Title: Rattus norvegicus Sh3bgrl3 SH3 domain-binding glutamic acid-rich-like protein 3 [B2RZ27]

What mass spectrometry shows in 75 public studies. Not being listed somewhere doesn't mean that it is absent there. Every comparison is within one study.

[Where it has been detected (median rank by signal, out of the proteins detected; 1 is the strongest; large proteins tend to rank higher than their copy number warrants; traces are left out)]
  cerebral cortex — rank 200 of 3900 (1 study)
  trigeminal ganglion — rank 220 of 4800 (1 study)
  urine — rank 240 of 1900 (1 study)
  thymus — rank 360 of 3800 (1 study)
  kidney tubules — rank 510 of 5900 (1 study)
  lung — rank 480 of 5100 (1 study)
  NR8383 cells — rank 590 of 6000 (1 study)
  spinal cord — rank 620 of 6200 (3 studies, 580 to 910)
  oligodendrocyte precursor cells — rank 660 of 3400 (1 study)
  bone marrow mesenchymal stromal cells — rank 970 of 7300 (1 study)
  medial prefrontal cortex — rank 780 of 4500 (1 study)
  nucleus accumbens — rank 930 of 5900 (2 studies, 290 to 1600)
  hippocampus — rank 800 of 4200 (10 studies, middle half 420 to 940)
  PC12 cells — rank 820 of 3700 (2 studies, 650 to 980)
  spinal dorsal horn — rank 560 of 1700 (1 study)
  neocortex — rank 780 of 3300 (1 study)
  cerebrospinal fluid — rank 430 of 990 (1 study)
  visual cortex — rank 610 of 1900 (1 study)
  Sertoli cells — rank 950 of 4400 (1 study)
  cerebellar white matter — rank 1000 of 4900 (1 study)
  cortical neurons — rank 840 of 3300 (2 studies, 580 to 1100)
  brain — rank 840 of 3300 (5 studies, 100 to 1700)
  skeletal muscle — rank 920 of 3400 (1 study)
  kidney — rank 1300 of 6200 (4 studies, 480 to 1500)
  cardiomyocytes — rank 1000 of 4000 (3 studies, 510 to 2500)
  glomerulus — rank 1300 of 6200 (1 study)
  cardiac fibroblasts — rank 890 of 2800 (1 study)
  heart left ventricle — rank 1000 of 3400 (3 studies, 1000 to 1300)
  colon — rank 770 of 1800 (1 study)
  skin — rank 510 of 780 (1 study)
  testis — rank 1200 of 4400 (2 studies, 1200 to 1300)
  INS-1E cells — rank 1500 of 6300 (2 studies, 1100 to 1900)
  prostate — rank 1200 of 3900 (1 study)
  medial amygdala — rank 1300 of 4500 (1 study)
  ependymal cells — rank 640 of 1100 (1 study)
  astrocytes — rank 1200 of 3700 (1 study)
  frontal cortex — rank 1600 of 5800 (2 studies, 560 to 2700)
  spermatids — rank 1400 of 4200 (1 study)
  heart — rank 1500 of 4200 (9 studies, middle half 1100 to 2100)
  cerebellum molecular layer — rank 1700 of 5100 (1 study)
  primitive heart tube — rank 2500 of 7100 (1 study)
  INS-1 832/13 cells — rank 1700 of 3200 (1 study)
  liver — rank 2100 of 4600 (3 studies, 1400 to 2200)
  spermatocytes — rank 2300 of 4300 (1 study)
  cultured neuronal cells — rank 2900 of 6300 (1 study)
  INS-1 cells — rank 2600 of 5000 (1 study)
  lateral septum — rank 2300 of 3800 (1 study)
  heart primordium — rank 3200 of 7200 (1 study)
  right atrium — rank 2800 of 5700 (1 study)
  left atrium — rank 2900 of 5600 (1 study)
  right ventricle — rank 2900 of 5300 (1 study)
  left ventricle — rank 3100 of 5400 (1 study)
  submandibular gland — rank 3000 of 4700 (1 study)
  neurointermediate lobe of pituitary — rank 4600 of 7400 (2 studies, 4200 to 5100)

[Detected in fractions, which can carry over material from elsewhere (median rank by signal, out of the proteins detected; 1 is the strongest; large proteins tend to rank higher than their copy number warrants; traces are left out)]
  INS-1E cells, cytoplasm — rank 550 of 6800 (1 study)

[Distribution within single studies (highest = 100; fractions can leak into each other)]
  lung 100, skeletal muscle 45, kidney 39, testis 32
  tumor cell spheroids 100, angiotumoroids 57, microvascular fragment spheroids 38
  fractions of INS-1E cells: cytoplasm 100, whole 17, nucleus 1, membranes 1

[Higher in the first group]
  Tbx18 transduction vs GFP transduction — neonatal rat ventricular myocytes in culture — 1.5-fold (n=5)

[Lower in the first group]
  angiotumoroid (tumor cells plus microvascular fragments) vs tumor cell spheroid — angiotumoroids of primary rat breast tumor cells co-cultured with adipose-derived microvascular fragments in low-attachment culture vs spheroids of primary rat breast tumor cells grown in low-attachment culture — 1.8-fold (n=4)
  7-day myotubes vs undifferentiated myoblasts — membrane-enriched fraction of rat L6 myoblast cell line differentiated into myotubes — 1.4-fold (n=3)

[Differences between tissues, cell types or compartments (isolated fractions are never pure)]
  brain vs liver — Rattus norvegicus — 2.3-fold higher (n=3)
  cytoplasm vs total lysate — Rattus norvegicus INS-1E cells — 4.5-fold higher (n=3)
  membrane fraction vs total lysate — Rattus norvegicus INS-1E cells — 42-fold lower (n=3)
  nucleus vs total lysate — Rattus norvegicus INS-1E cells — 22-fold lower (n=3)
  lung vs kidney — Rattus norvegicus — 2.4-fold higher (n=4)